== Dynein light chain (dynll1) in Danio rerio ==

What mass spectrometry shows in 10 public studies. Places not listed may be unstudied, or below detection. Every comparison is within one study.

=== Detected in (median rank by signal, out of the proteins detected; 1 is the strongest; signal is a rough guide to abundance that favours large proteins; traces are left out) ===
• endothelial cells  no. 150 of 2000 (1 study)
• larval trunk  no. 470 of 5700 (1 study)
• tectum and habenula  no. 210 of 720 (1 study)
• testis  no. 310 of 1100 (1 study)
• telencephalon  no. 270 of 700 (1 study)
• eye  no. 550 of 2700 (1 study)
• larva  no. 400 of 1300 (1 study)
• embryo  no. 820 of 4600 (2 studies, 570 to 1100)
• atrium  no. 950 of 5300 (1 study)
• ventricle  no. 970 of 5000 (1 study)
• medulla oblongata  no. 330 of 580 (1 study)
• liver  no. 460 of 700 (1 study)

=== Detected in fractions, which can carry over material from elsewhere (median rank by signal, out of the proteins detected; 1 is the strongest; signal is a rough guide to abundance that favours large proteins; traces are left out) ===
• lens, nucleus  no. 270 of 1500 (1 study)
• lens, cortex  no. 310 of 1600 (1 study)